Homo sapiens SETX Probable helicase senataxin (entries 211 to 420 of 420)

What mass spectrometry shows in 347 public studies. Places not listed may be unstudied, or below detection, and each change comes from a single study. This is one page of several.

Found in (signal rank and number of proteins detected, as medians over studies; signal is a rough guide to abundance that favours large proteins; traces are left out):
PSN1 cells; no. 5000 of 8900 (1 study)
induced neurons; no. 4700 of 7600 (3 studies, 3100 to 6100)
OVCAR-3 cells; no. 5000 of 8700 (2 studies)
Calu-3 cells; no. 4700 of 7400 (1 study)
NCI-H2030 cells; no. 4800 of 7900 (1 study)
Caco-2 cells (Homo sapiens with Severe acute respiratory syndrome coronavirus 2); no. 4700 of 7400 (1 study)
OV81.2 cells; no. 4700 of 7200 (1 study)
neural progenitor cells; no. 4800 of 7500 (2 studies, 4400 to 5200)
osteoblasts; no. 4700 of 7100 (1 study)
LPS141 cells; no. 5100 of 8200 (1 study)
COR-L24 cells; no. 5200 of 8500 (1 study)
cultured breast cell line; no. 4700 of 6900 (1 study)
A431 cells; no. 5100 of 7900 (1 study)
NCI-H1975 cells; no. 5100 of 7900 (1 study)
retinal pigment epithelium; no. 4900 of 7100 (1 study)
SW1990 cells; no. 4900 of 7000 (1 study)
mobilized peripheral blood CD34+ cells; no. 5400 of 8300 (1 study)
Calu-3 cells (Homo sapiens with Severe acute respiratory syndrome coronavirus 2); no. 5100 of 7400 (2 studies, 5000 to 5200)
OV231 cells; no. 5000 of 7200 (1 study)
PC-3 cells; no. 5200 of 7600 (3 studies, 4300 to 5800)
iPSC-derived macrophages; no. 5700 of 9100 (1 study)
lentoid bodies; no. 5600 of 8700 (1 study)
Flp-In 293 cells; no. 5300 of 7700 (1 study)
HMC3 cells; no. 5600 of 8200 (1 study)
SW1463 cells; no. 5800 of 8600 (1 study)
medulloblastoma; no. 5700 of 8200 (1 study)
medulloblastoma tumor; no. 5700 of 8300 (1 study)
brain endothelial cells; no. 5800 of 8500 (1 study)
lung endothelial cells; no. 5900 of 8500 (1 study)
aortic endothelial cells; no. 6000 of 8600 (1 study)
NCI-H660 cells; no. 6400 of 9500 (1 study)

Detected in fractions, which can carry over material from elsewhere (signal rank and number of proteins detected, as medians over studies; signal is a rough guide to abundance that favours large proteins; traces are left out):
Huh7 cells, nucleus; no. 380 of 4200 (1 study)
HEK293 cells, polysome fractions 11-20; no. 400 of 2300 (1 study)
H1299 cells, nuclear inclusions; no. 660 of 3300 (1 study)
fibroblasts, nucleus (Homo sapiens with Murine respirovirus); no. 1100 of 6600 (1 study)
fibroblasts, nucleus; no. 1200 of 6600 (1 study)

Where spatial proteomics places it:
nucleus; U2OS cells, NCI-H2009 cells, Flp-In 293 cells, HEK293 cells, SGBS preadipocytes, CFBE41o- cells
high-density nucleosol, including ribosome; HCC827 cells, MCF7 cells, NCI-H322 cells

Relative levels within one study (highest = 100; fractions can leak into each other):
RKO cells 100, HT-29 cells 54, induced pluripotent stem cells 50
RS4;11 cells 100, SET-2 cells 89, HL-60 cells 83, NB4 cells 72, down to U-937 cells 10
KYSE-270 cells 100, TT cells 38, SU.86.86 cells 14, COR-L24 cells 9
HCT116 cells 100, U2OS cells 62, HEK293T cells 51, RPE1 cells 46
MIA PaCa-2 cells 100, PANC-1 cells 91, HPAC cells 68, SW1990 cells 26, down to AsPC-1 cells 14

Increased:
human A549 lung epithelial cells carrying an ISG15-promoter Renilla reporter (AIR cells); IFN-beta deltaS13 10x vs mock: 1.6× (n=3)
human Caco-2 cells; TNFa-mix vs untreated: 1.6× (n=6)
FACS-sorted erythroid cells from in vitro differentiation of human CD34+ hematopoietic stem and progenitor cells; orthochromatic stage vs polychromatophilic stage: 2.6× (n=4)
human HFFF-TERT fibroblasts; MG132 (from 2 h after infection) vs no MG132, in vaccinia virus infection at 12 h: 1.6× (n=3)
in vitro differentiated human SGBS adipocytes; 10 µM TCBPA vs DMSO (8 days): 1.8× (n=4)
human THP-1 cells; Semliki Forest virus infection vs mock: 1.6× (n=4)

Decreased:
human stem cell-derived lung alveolar type II epithelial cells; nsp15 H235A EndoU mutant vs wild-type SARS-CoV-2 (72 h): 2.1× (n=3)
10-week cortical organoids differentiated from human induced pluripotent stem cells vs human induced pluripotent stem cells (UCLiOO017-A-1 line); cortical organoids (IDMA medium) vs undifferentiated iPSCs: quantified only in iPSC (n=3)
human DU145 prostate cancer cells; menadione vs untreated: 2.2× (n=4)
embryoid bodies differentiated from human HS980 embryonic stem cells vs human HS980 embryonic stem cells; embryoid body differentiation vs undifferentiated stem cells: 1.3× (n=3)
human HCT116 cells; indisulam (24 h) vs DMSO: 1.9× (n=6)
human HEK293 wild-type cells; hypoxia (1% O2, 1 week) vs normoxia (21% O2): 1.9× (n=3)
human HEK293T cells; chronic heat stress 39 °C for 1 day vs 37 °C, Hsp90α knockout: 2.2× (n=3)
human HEK293T cells; chronic heat stress 39 °C for 4 days vs 37 °C, Hsp90α knockout: 2.1× (n=3)
human HEK293T cells; chronic heat stress 39 °C for 1 day vs 37 °C, Hsp90β knockout: 2.4× (n=3)
human HEK293T cells; chronic heat stress 39 °C for 4 days vs 37 °C, Hsp90β knockout: 1.6× (n=3)
human HEK293T cells; DMAC1 knockout vs wild type: 3.8× (n=3)
human HEK293T cells; FOXRED1 knockout vs wild type: 1.9× (n=3)
human HEK293T cells; NDUFA8 knockout vs wild type: 2.3× (n=3)
human HEK293T cells; cysteine-free medium vs complete medium (24 h): 1.8× (n=4)
human HEK293T cells; MG132 vs DMSO in cysteine-free medium: 1.5× (n=4)
human HepG2 hepatoma cells; diclofenac plus interleukin-6 vs interleukin-6 alone: 1.6× (n=3)
human HepG2 hepatoma cells; acetaminophen vs DMSO vehicle: 1.5× (n=3)
human HepG2 hepatoma cells; diclofenac vs DMSO vehicle: 1.5× (n=3)
human HFFF-TERT telomerase-immortalised foreskin fibroblasts; MVA infection (12 h) vs mock-infected: 1.4× (n=2)
human HFFF-TERT telomerase-immortalised foreskin fibroblasts; MVA infection with cytosine arabinoside (18 h) vs mock-infected: 1.4× (n=2)
human HMC3 microglial cells; narciclasine (24 h) vs DMSO: 2× (n=3)
human HMC3 microglial cells; Torin2 (24 h) vs DMSO: 1.7× (n=3)
human HT29 colorectal cancer cells; PHD2 and GSTP1 double knockout vs control: 1.8× (n=3)
human Huh7.5 hepatoma cells transduced with lentivirus; Zika virus infection vs mock, in empty-vector control cells: quantified only in control mock (n=4)
human Huh7.5 hepatoma cells transduced with lentivirus; dengue virus 2 infection vs mock, in empty-vector control cells: 1.7× (n=5)
proliferative early-passage human IMR90 lung fibroblasts; Inflachromene (5 days) vs untreated: 2.2× (n=3)
human hiPSC-derived Ngn2-induced neurons vs human hiPSCs; Ngn2-induced neurons (18 days) vs hiPSCs: 2.2× (n=2)
H9 human embryonic stem cells differentiating into induced neurons by NGN2 induction; day 2 vs day 0 of neuronal differentiation: 1.3× (n=2)
H9 human embryonic stem cells differentiating into induced neurons by NGN2 induction; day 4 vs day 0 of neuronal differentiation: 1.4× (n=2)
H9 human embryonic stem cells differentiating into induced neurons by NGN2 induction; day 6 vs day 0 of neuronal differentiation: 1.4× (n=2)
H9 human embryonic stem cells differentiating into induced neurons by NGN2 induction; day 8 vs day 0 of neuronal differentiation: 1.7× (n=2); this study has 2 more such comparisons
human iPSC-derived cells carrying doxycycline-inducible NGN2, cultured feeder-free; day 7 of neuronal induction vs undifferentiated iPSCs: 1.8× (n=3)
human iPSC-derived cells carrying doxycycline-inducible NGN2, cultured feeder-free; day 14 of neuronal induction vs undifferentiated iPSCs: 1.6× (n=3)
human induced pluripotent stem cells differentiated into keratinocytes in culture; day 17 of differentiation vs day 0: 2× (n=5)
human Ff-I01 iPSCs differentiated into hepatocyte-like cells in 2D culture; day 7 of differentiation vs day 0 iPSCs: 1.4× (n=3)
human Ff-I01 iPSCs differentiated into hepatocyte-like cells in 2D culture; day 9 of differentiation vs day 0 iPSCs: 1.6× (n=3)
human Ff-I01 iPSCs differentiated into hepatocyte-like cells in 2D culture; day 11 of differentiation vs day 0 iPSCs: 1.5× (n=3)
human Ff-I01 iPSCs differentiated into hepatocyte-like cells in 2D culture; day 13 of differentiation vs day 0 iPSCs: 1.9× (n=3)
human Ff-I01 iPSCs differentiated into hepatocyte-like cells in 2D culture; day 21 of differentiation vs day 0 iPSCs: 2.2× (n=3)
human JeKo-1 mantle cell lymphoma cells with CRISPR activation; CTL019 CAR-T cells (3 days) vs no CAR-T cells, non-targeting control: 1.7× (n=3)
human K029A melanoma cells; chronic BRAF-inhibitor resistant vs parental, both DMSO-treated: 5.2× (n=3)
immortalized human KM155C25 skeletal muscle satellite cells; differentiation day 4 (96 h) vs proliferating myoblasts (day -1): 1.3× (n=3)
fresh-frozen tumour tissue from patients with liver or bile duct cancers; hepatocellular carcinoma vs intrahepatic cholangiocarcinoma on normal liver: 5.5× (n=6)
human LNCaP cells grown in charcoal-stripped serum medium; 10 nM R1881 vs ethanol vehicle: 1.6× (n=3)
human MDA-MB-231 breast cancer cells; palbociclib (7 days) vs DMSO, in serum-containing medium: 1.4× (n=2)
human MDA-MB-231 breast cancer cells; palbociclib (7 days) vs DMSO, serum-free medium for the last 24 h: 1.5× (n=3)
human MM.1S multiple myeloma cells; E14 (1 µM, 18 h) vs DMSO: 1.8× (n=4)
human NCI-H660 cells; compound T (48 h) vs DMSO: 1.5× (n=3)
human PaTu-8988T pancreatic cancer cells; 5 uM brequinar (24 h) vs DMSO: 1.3× (n=3)
human ReNcell neural stem cells differentiated into neurons; day 18 vs day 0 of neuronal induction, 2D culture: 1.4× (n=2)
human SH-SY5Y neuroblastoma cells; differentiation for 10 days vs undifferentiated, wild type: 1.6× (n=3)
human SUM159 breast cancer cells; MZ1-resistant vs parental: 2.6× (n=4)
human SW1222 colorectal cancer cells; hypoxia vs normoxia, both at pH 6.4: 2× (n=3)
human SW1222 colorectal cancer cells; acidic pH 6.4 vs pH 7.4, both in hypoxia: 1.8× (n=3)
human naive pluripotent stem cells differentiated in 2D culture toward trophectoderm; 2% DMSO vs N2B27 medium without DMSO: 1.7×
human U2OS cells; EL133 vs DMSO: 1.8× (n=4)
human U2OS cells; Bardoxolone vs DMSO: 1.6× (n=4)

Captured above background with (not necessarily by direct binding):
anti-FLAG pull-downs from human 293GP cells; FLAG-RSK3 pull-down vs empty FLAG vector pull-down: quantified only in FLAG-RSK3 (n=3)
streptavidin pull-downs of biotinylated proteins from human A549 cells expressing BRD9-TurboID vs streptavidin pull-downs of biotinylated proteins from human A549 cells expressing mCherry-TurboID; BRD9-TurboID vs mCherry-TurboID control: 3.8× (n=3)
BioID streptavidin pull-downs of BirA*-GR from human Flp-In T-REx 293 cells vs streptavidin pull-downs of BirA* control from human Flp-In T-REx 293 cells; BirA*-GR pull-down vs BirA* alone, both with dexamethasone: 28× (n=2)
streptavidin BioID pull-downs from human HEK293 T-REx Flp-In cells; BirA*-CAPAM pull-down vs BirA* alone: 3.1× (n=3)
BioID proximity-labeling pull-downs from human Flp-In T-REx 293 cells; BirA-ADAR1 p110 EAA mutant vs BirA-GFP, both poly(I:C) treated: quantified only in p110 EAA poly(I:C) (n=3)
anti-FLAG pull-downs from human HEK293 cells stably expressing FLAG-HA-EPOP vs anti-FLAG pull-downs from human HEK293 cells stably expressing FLAG-HA-GFP; EPOP L40A pull-down vs GFP alone: quantified only in EPOP L40A (n=4)
anti-FLAG pull-downs from human HEK293 cells stably expressing FLAG-HA-EPOP vs anti-FLAG pull-downs from human HEK293 cells stably expressing FLAG-HA-GFP; EPOP C-terminal mutant pull-down vs GFP alone: quantified only in EPOP Cterm mutant (n=4)
streptavidin pull-downs from human HEK293T cells transiently expressing BirA* fusion proteins; BirA*-CoREST1 pull-down vs BirA*-NLS: 2× (n=3)
anti-GFP BiCAP pull-downs from human HEK293T cells co-expressing V1 and V2 constructs; FAM134B BiCAP pull-down vs control vector pull-down: quantified only in FAM134B (n=3)
anti-GFP BiCAP pull-downs from human HEK293T cells co-expressing V1 and V2 constructs; FAM134B BiCAP pull-down vs control vector pull-down, both with Torin 1: quantified only in FAM134B Torin (n=3)
streptavidin pull-downs of biotinylated proteins from human HEK293T cells expressing miniTurbo fusions; MAFG miniTurbo pull-down (DMSO) vs NLS-miniTurbo control: 15× (n=2)
anti-TBX5 pull-downs from nuclear extracts of human iPSC-derived cardiac progenitors; anti-TBX5 pull-down vs control: quantified only in TBX5 (n=3)
streptavidin pull-downs of biotinylated proteins from human MRC-5/hTERT lung fibroblasts expressing TurboID fusions; IRF9-TurboID vs TurboID-GFP, both with IFN-α2 for 20 min: quantified only in IRF9 20 min (n=3)
streptavidin pull-downs of biotinylated proteins from human MRC-5/hTERT lung fibroblasts expressing TurboID fusions; IRF9-TurboID vs TurboID-GFP, both with IFN-α2 for 120 min: quantified only in IRF9 120 min (n=3)
neutravidin pull-downs of biotinylated proteins from human NB4 cells expressing BirA ligase; C/EBPα p42-BirA vs BirA alone: 4.5× (n=8)
neutravidin pull-downs of biotinylated proteins from human NB4 cells expressing BirA ligase; C/EBPα p30-BirA vs BirA alone: 2.6× (n=4)
human NCI-H69 small cell lung cancer cells; EZH2 ProtA-TurboID vs IgG control, after DMSO: 2.2× (n=3)
streptavidin pull-downs from human U2OS cell lines stably expressing TurboID constructs; TurboID-PML wild type vs TurboID alone: quantified only in PML WT (n=3)
streptavidin pull-downs from human U2OS cell lines stably expressing TurboID constructs; TurboID-PML 3MAS mutant vs TurboID alone: quantified only in PML 3MAS (n=3)
streptavidin pull-downs from human U2OS cell lines stably expressing TurboID constructs; TurboID-PML wild type vs TurboID alone, both with arsenic trioxide: quantified only in PML WT ATO (n=3)
anti-GFP nanobody pull-downs from nuclear extracts of human U2OS cells; YFP-PML pull-down vs wild-type control pull-down, both untreated: 170× (n=4)
anti-GFP nanobody pull-downs from nuclear extracts of human U2OS cells; YFP-PML pull-down vs wild-type control pull-down, both treated with 1 uM arsenic for 2 h: 820× (n=4)
streptavidin pull-downs from human U2OS Flp-In T-REx cells expressing TurboID fusions, induced with tetracycline for 24 h; TurboID-Δ133p53β pull-down vs TurboID alone: 2× (n=3)
RIME chromatin pull-downs from human VCaP cells; SUMO2/3 pull-down vs IgG control pull-down, vehicle-treated: quantified only in SUMO DMSO vehicle (n=3)

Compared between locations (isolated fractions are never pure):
Homo sapiens CD4+ T cells; nucleus vs cytosol, resting cells: 2.7× higher (n=3)
Homo sapiens; fibroblasts vs iPSCs: 1.4× lower (n=3)
Homo sapiens; foreskin fibroblasts vs HS980 embryonic stem cells: 1.3× lower (n=3)
Homo sapiens; RKO cells vs iPSCs: 2× higher (n=3)

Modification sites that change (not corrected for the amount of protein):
K1221 acetylation (Q7Z333): human JJN3 multiple myeloma cells; KANSL2 knockout vs wild type: 1.7× lower (n=4)
S1017 and/or S1019 phosphorylation (Q7Z333): human OVCAR5 ovarian cancer cells; cisplatin for 24 h vs untreated, V5 control cells: 3.5× higher (n=4)
S1017 and/or S1019 phosphorylation (Q7Z333): human OVCAR5 ovarian cancer cells; cisplatin for 24 h vs untreated, V5-CT45 cells: 3.7× higher (n=4)
S1017 and/or S1019 phosphorylation (Q7Z333): human retinal pigment epithelial cells; okadaic acid vs untreated: 1.3× lower (n=3)
S1303 phosphorylation (Q7Z333): human BT-474 cells; 10% serum (10 min) vs untreated: 3.7× lower (n=4)
S1303 phosphorylation (Q7Z333): human cardiac myocytes (HCM) in culture; 10% serum (10 min) vs untreated: 3.3× lower (n=4)
S1303 phosphorylation (Q7Z333): human ML-1 cells; 10% serum (10 min) vs untreated: 1.8× lower (n=4)
S1330 phosphorylation (Q7Z333): human BL-2 Burkitt lymphoma cells; 30 min anti-IgM stimulation vs unstimulated, both with DMSO solvent: 1.4× lower (n=2)
S1330 phosphorylation (Q7Z333): human RPE1 epithelial cells; DYRK1B-SFB overexpression (doxycycline, 36 h) vs DYRK1B control line: 3.6× higher (n=2)
S1330 phosphorylation (Q7Z333): human SW-480 colorectal adenocarcinoma cells; LB-100 (4 µM, 12 h) vs untreated: 2× higher (n=4)
S1366 phosphorylation (Q7Z333): human BL-2 Burkitt lymphoma cells; 30 min anti-IgM stimulation vs unstimulated, both with DMSO solvent: 3.1× higher (n=2)
S1366 phosphorylation (Q7Z333): human BT-474 cells; 10% serum (10 min) vs untreated: 2× higher (n=4)
S1366 phosphorylation (Q7Z333): human D425 medulloblastoma cells; bFGF (50 ng/ml, 5 min) vs PBS, both with DMSO pretreatment: 1.5× higher (n=3)
S1366 phosphorylation (Q7Z333): human DLD-1 cells; 10% serum (10 min) vs untreated: 1.7× higher (n=4)
S1366 phosphorylation (Q7Z333): human NCI-H358 lung cancer cells; MRTX1257 (24 h) vs DMSO: 2.1× lower (n=4)
S1366 phosphorylation (Q7Z333): human HaCaT cells; 10% serum (10 min) vs untreated: 4.9× higher (n=4)
S1366 phosphorylation (Q7Z333): human HCT116 cells; Salmonella infection (30 min) vs uninfected: 2× higher (n=3)
S1366 phosphorylation (Q7Z333): human HCT116 cells; Salmonella infection for 2 h vs 30 min: 1.6× lower (n=3)
S1366 phosphorylation (Q7Z333): human MIA PaCa-2 pancreatic cancer cells; MRTX1257 (24 h) vs DMSO: 1.4× lower (n=4)
S1366 phosphorylation (Q7Z333): human PANC-1 pancreatic carcinoma cells; vvDD-IL2 vaccinia virus infection vs mock: 1.4× higher (n=4)
S1366 phosphorylation (Q7Z333): human RMS559 rhabdomyosarcoma cells (FGFR4 V550L); LY2874455 (100 nM) vs FGF1 (100 ng/ml): 6.7× lower (n=3)
S1366 phosphorylation (Q7Z333): differentiated human SGBS adipocytes at day 12; 2 µM rosiglitazone vs solvent control: 2.6× lower (n=4)
S1366 phosphorylation (Q7Z333): differentiated human SGBS adipocytes at day 12 vs human SGBS preadipocytes; differentiated adipocytes (solvent) vs preadipocytes: quantified only in solvent (n=4)
S1366 phosphorylation (Q7Z333): human skin-derived mast cells cultured from skin; SCF (8 min) vs untreated: 6.3× higher (n=3)
S1366 phosphorylation (Q7Z333): human skin-derived mast cells cultured from skin; SCF (30 min) vs untreated: 5.3× higher (n=3)
S1366 phosphorylation (Q7Z333): human skin-derived mast cells cultured from foreskin tissue; SCF (8 min) vs untreated: 6.3× higher (n=3)
S1366 phosphorylation (Q7Z333): human skin-derived mast cells cultured from foreskin tissue; SCF (30 min) vs untreated: 5.3× higher (n=3)
S1366 phosphorylation (Q7Z333): human SW-480 colorectal adenocarcinoma cells; LB-100 (4 µM, 12 h) vs untreated: 1.9× higher (n=4)
S1621 phosphorylation (Q7Z333): human BL-2 Burkitt lymphoma cells; 30 min anti-IgM stimulation vs unstimulated, both with DMSO solvent: 2× lower (n=2)
S1621 phosphorylation (Q7Z333): human pluripotent stem cells differentiating into cerebral organoids; 8 days vs 0 min of differentiation: 1.6× lower (n=4)
S1621 phosphorylation (Q7Z333): human SW-480 colorectal adenocarcinoma cells; LB-100 (4 µM, 12 h) vs untreated: 2.6× higher (n=4)
S1663 phosphorylation (Q7Z333): human BT-474 cells; 10% serum (10 min) vs untreated: 1.9× higher (n=4)
S1663 phosphorylation (Q7Z333): human cardiac myocytes (HCM) in culture; 10% serum (10 min) vs untreated: 6.7× higher (n=4)
S1663 phosphorylation (Q7Z333): human DLD-1 cells; 10% serum (10 min) vs untreated: 2.5× higher (n=4)
S1663 phosphorylation (Q7Z333): human HaCaT cells; 10% serum (10 min) vs untreated: 2.3× higher (n=4)
S1663 phosphorylation (Q7Z333): human MIA PaCa-2 pancreatic cancer cells; MRTX1257 (24 h) vs DMSO: 1.7× lower (n=4)
S1663 phosphorylation (Q7Z333): human ML-1 cells; 10% serum (10 min) vs untreated: 6.6× higher (n=4)
S1686 phosphorylation (Q7Z333): human DLD-1 cells; 10% serum (10 min) vs untreated: 23× lower (n=4)
S2612 phosphorylation (Q7Z333): human MIA PaCa-2 cells; 10% serum (10 min) vs untreated: 3.3× lower (n=4)
S2639 phosphorylation (Q7Z333): human BL-2 Burkitt lymphoma cells; 30 min anti-IgM stimulation vs unstimulated, both with DMSO solvent: 1.4× higher (n=2)
S2639 phosphorylation (Q7Z333): human retinal pigment epithelial cells; okadaic acid vs untreated: 2.1× higher (n=3)
S2639 phosphorylation (Q7Z333): human skin-derived mast cells cultured from skin; SCF (8 min) vs untreated: quantified only in SCF 8 min (n=3)
S641 phosphorylation (Q7Z333): human BL-2 Burkitt lymphoma cells; 30 min anti-IgM stimulation vs unstimulated, both with DMSO solvent: 2.3× higher (n=2)
S642 phosphorylation (Q7Z333): human BL-2 Burkitt lymphoma cells; 30 min anti-IgM stimulation vs unstimulated, both with DMSO solvent: 2× higher (n=2)
S642 phosphorylation (Q7Z333): human BT-474 cells; 10% serum (10 min) vs untreated: 1.8× higher (n=4)
S642 phosphorylation (Q7Z333): human cardiac myocytes (HCM) in culture; 10% serum (10 min) vs untreated: 4× higher (n=4)
S642 phosphorylation (Q7Z333): human DLD-1 cells; 10% serum (10 min) vs untreated: 3.3× higher (n=4)
S642 phosphorylation (Q7Z333): human HaCaT cells; 10% serum (10 min) vs untreated: 2× higher (n=4)
S642 phosphorylation (Q7Z333): human HCT116 cells; Salmonella infection (30 min) vs uninfected: 2.8× higher (n=3)
S642 phosphorylation (Q7Z333): human HCT116 cells; Salmonella infection (2 h) vs uninfected: 1.7× higher (n=3)
S642 phosphorylation (Q7Z333): human HCT116 cells; Salmonella infection for 2 h vs 30 min: 1.5× lower (n=3)
S642 phosphorylation (Q7Z333): human ML-1 cells; 10% serum (10 min) vs untreated: 2.1× higher (n=4)
S947 phosphorylation (Q7Z333): human 5637 bladder cancer cells; hypoxia and glucose deprivation vs normoxia and glucose-replete: quantified only in 5637 normoxia (n=3)
S947 phosphorylation (Q7Z333): human 59M ovarian cancer cells; carboplatin vs untreated, control siRNA: 2.2× higher (n=4)
S947 phosphorylation (Q7Z333): human ACHN kidney cancer cells with RICTOR shRNA vs human ACHN kidney cancer cells with scrambled shRNA; RICTOR shRNA vs scrambled shRNA, both not irradiated: 1.6× lower (n=4)
S947 phosphorylation (Q7Z333): human MIA PaCa-2 pancreatic cancer cells; MRTX1257 (24 h) vs DMSO: 1.5× lower (n=4)
S947 phosphorylation (Q7Z333): human retinal pigment epithelial cells; USP7 inhibitor (2 h) vs untreated: 1.5× lower (n=3)
S947 phosphorylation (Q7Z333): human retinal pigment epithelial cells; USP7 inhibitor (4 h) vs untreated: 1.8× lower (n=2)
S947 phosphorylation (Q7Z333): human retinal pigment epithelial cells; okadaic acid vs untreated: 1.3× lower (n=3)
S950 phosphorylation (Q7Z333): human OVCAR5 ovarian cancer cells; cisplatin for 24 h vs untreated, V5 control cells: 2× higher (n=4)
S950 phosphorylation (Q7Z333): human OVCAR5 ovarian cancer cells; cisplatin for 24 h vs untreated, V5-CT45 cells: 4× higher (n=4)
S956 phosphorylation (Q7Z333): human HaCaT cells; 10% serum (10 min) vs untreated: 2.2× higher (n=4)
S956 phosphorylation (Q7Z333): human OVCAR5 ovarian cancer cells; cisplatin for 24 h vs untreated, V5 control cells: 2.9× lower (n=4)
S956 phosphorylation (Q7Z333): human OVCAR5 ovarian cancer cells; cisplatin for 24 h vs untreated, V5-CT45 cells: 3.3× lower (n=4)
S956 phosphorylation (Q7Z333): human RPE-1 retinal pigment epithelial cells; kinase-dead DYRK1A(K188R)-SFB vs wild-type DYRK1A-SFB overexpression: 1.9× higher (n=4)
S956 phosphorylation (Q7Z333): human U2OS osteosarcoma cells; ionizing irradiation vs untreated, urea lysis: 3.8× higher (n=3)
S956 phosphorylation (Q7Z333): human U2OS osteosarcoma cells; ionizing irradiation vs untreated, RNA-Bee lysis: 4.9× higher (n=3)
S978 phosphorylation (Q7Z333): human cardiac myocytes (HCM) in culture; 10% serum (10 min) vs untreated: 2.9× lower (n=4)
S978 phosphorylation (Q7Z333): human ML-1 cells; 10% serum (10 min) vs untreated: 17× higher (n=4)
T2474 phosphorylation (Q7Z333): human A549 cells; HBSS starvation (1 h) vs fed DMEM: 3.1× higher (n=6)
T2474 phosphorylation (Q7Z333): human HaCaT cells; 10% serum (10 min) vs untreated: 1.9× higher (n=4)
T2474 phosphorylation (Q7Z333): human HCT116 cells; Salmonella infection (30 min) vs uninfected: 2.9× higher (n=3)
T2474 phosphorylation (Q7Z333): human HCT116 cells; Salmonella infection (2 h) vs uninfected: 2× higher (n=3)
T2474 phosphorylation (Q7Z333): human skin-derived mast cells cultured from skin; SCF (30 min) vs untreated: 1.9× higher (n=3)
T2474 phosphorylation (Q7Z333): human skin-derived mast cells cultured from foreskin tissue; SCF (30 min) vs untreated: 1.9× higher (n=3)
Y1681 phosphorylation (Q7Z333): human BT-474 cells; 10% serum (10 min) vs untreated: 2× lower (n=4)